**GLDP2 (Glycine dehydrogenase (decarboxylating) 2, mitochondrial) in Arabidopsis thaliana**

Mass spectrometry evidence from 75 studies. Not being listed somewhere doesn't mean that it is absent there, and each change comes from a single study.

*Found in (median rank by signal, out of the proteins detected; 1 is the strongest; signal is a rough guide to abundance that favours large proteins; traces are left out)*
• seedling (Arabidopsis thaliana with Actinacidiphila bryophytorum)  rank 89 of 2400 (1 study)
• seedling (Arabidopsis thaliana with Actinacidiphila cocklensis)  rank 91 of 2400 (1 study)
• seedling  rank 280 of 4000 (17 studies, middle half 160 to 430)
• rosette  rank 300 of 2500 (5 studies, 220 to 480)
• shoot  rank 390 of 4100 (6 studies, 240 to 590)
• mature pollen  rank 430 of 3700 (1 study)
• whole plant  rank 530 of 4600 (5 studies, 170 to 650)
• leaf  rank 380 of 2300 (16 studies, middle half 290 to 570)
• leaf epidermis  rank 650 of 3700 (1 study)
• embryo  rank 500 of 1900 (1 study)
• seed  rank 1000 of 4600 (2 studies, 740 to 1300)
• root  rank 1300 of 5700 (6 studies, 370 to 3600)
• leaf epidermis (Arabidopsis thaliana with Fusarium graminearum)  rank 1100 of 3600 (1 study)
• cell suspension culture  rank 1300 of 4800 (1 study)
• dry seed  rank 1500 of 2800 (1 study)
• cultured cells  rank 2300 of 3500 (3 studies, 1100 to 2500)

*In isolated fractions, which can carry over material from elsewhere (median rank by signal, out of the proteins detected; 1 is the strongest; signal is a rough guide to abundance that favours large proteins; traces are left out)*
• hypocotyl, cytosol  rank 130 of 2900 (1 study)
• chloroplasts  rank 170 of 3700 (1 study)
• leaf, thylakoid membranes  rank 150 of 1100 (2 studies, 120 to 180)
• leaf, ammonium sulfate fraction  rank 170 of 1300 (1 study)
• leaf, soluble fraction  rank 240 of 2000 (2 studies, 170 to 320)
• leaf, apoplastic fluid  rank 260 of 1300 (1 study)
• leaf apoplast, apoplastic fluid (Arabidopsis thaliana with Albugo laibachii)  rank 380 of 2000 (1 study)
• leaf apoplast, apoplastic fluid  rank 370 of 1800 (1 study)
• shoot, thylakoids  rank 470 of 2600 (1 study)
• leaf apoplast, apoplastic fluid (Arabidopsis thaliana with Albugo candida)  rank 480 of 2000 (1 study)
• leaf, membranes  rank 490 of 2000 (2 studies, 290 to 690)
• cotyledon, soluble fraction  rank 490 of 1800 (1 study)
• cell suspension culture, soluble fraction  rank 1400 of 6000 (1 study)
• seed, monosomes  rank 1700 of 5900 (1 study)

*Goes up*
• G. diazotrophicus PAL5 volatiles (21 days) vs no volatiles — roots of Arabidopsis thaliana seedlings — 2.2× (n=3)
• 26 h vs 6 h after imbibition — seeds of Arabidopsis thaliana Col-0 — 5.3× (n=3)
• 24 h white light vs 0 h (etiolated) — whole seedlings of Arabidopsis thaliana Col-0 grown 3 days in the dark — 1.6× (n=3)
• 48 h white light vs 0 h (etiolated) — whole seedlings of Arabidopsis thaliana Col-0 grown 3 days in the dark — 2.5× (n=3)
• 72 h white light vs 0 h (etiolated) — whole seedlings of Arabidopsis thaliana Col-0 grown 3 days in the dark — 3.4× (n=3)
• 96 h white light vs 0 h (etiolated) — whole seedlings of Arabidopsis thaliana Col-0 grown 3 days in the dark — 3.6× (n=3)
• light-grown vs dark-grown — Arabidopsis thaliana cell suspension cultures — 1.7× (n=4)

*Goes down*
• pNHP1 line vs wild type — leaves of 28-day-old Arabidopsis thaliana plants — 1.6× (n=3)
• pNHP2 line vs wild type — leaves of 28-day-old Arabidopsis thaliana plants — 1.6× (n=3)
• bpg2 mutant with heterozygous uS10c deletion vs wild type — 3-day-old Arabidopsis thaliana seedlings — 1.8× (n=3)
• 150 mM NaCl for 2 days vs untreated, in Col-0 — seedlings of Arabidopsis thaliana Col-0 — 2.3× (n=3)
• lincomycin vs untreated, in Col-0 — 6-day-old Arabidopsis thaliana Col-0 seedlings — 3.6× (n=3)
• lincomycin vs untreated, in gun1-102 mutant — 6-day-old Arabidopsis thaliana gun1-102 mutant seedlings — 3.2× (n=3)
• var1-1 mutant vs wild type, under cold stress at 12 °C — whole Arabidopsis thaliana plants — 1.7× (n=3)

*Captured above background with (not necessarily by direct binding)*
• IMTACT affinity-purified vs crude mitochondrial fraction, flower buds — mitochondria from flower buds of Arabidopsis thaliana expressing the IMTACT construct — 2.3× (n=4)
• MTF BirA mitochondrial pull-down vs wild-type control pull-down — streptavidin pull-downs of mitochondria from Arabidopsis thaliana root cell cultures — 2.5× (n=3)
• mRACE pull-down of MTF-labelled mitochondria vs wild-type negative control, root cultures — mRACE affinity purifications from Arabidopsis thaliana root cultures — 2.6× (n=3)
• mRACE pull-down of MTF-labelled mitochondria vs wild-type negative control, seedlings — mRACE affinity purifications from seedlings of Arabidopsis thaliana — 2.7× (n=4)
• Turbo-FMT pull-down vs Turbo-YFP pull-down — streptavidin pull-downs of biotinylated proteins from Arabidopsis thaliana seedlings — quantified only in Turbo-FMT (n=3)
• AHA-labelled click enrichment vs no-AHA control — click-enriched newly synthesized proteins from Arabidopsis thaliana seedlings — 3.1× (n=4)